Title: Chlorocebus sabaeus Eukaryotic translation initiation factor 2B subunit beta (EIF2B2)

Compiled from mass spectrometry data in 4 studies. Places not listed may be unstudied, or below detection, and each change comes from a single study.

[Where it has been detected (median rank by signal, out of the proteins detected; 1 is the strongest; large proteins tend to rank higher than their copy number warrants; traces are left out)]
- COS-7 cells	#2200 of 7900 (1 study)
- Vero E6 cells	#2600 of 5100 (2 studies, 2200 to 3000)
- Vero E6 cells (Chlorocebus sabaeus with Severe acute respiratory syndrome coronavirus 2)	#2700 of 4400 (3 studies, 2300 to 2800)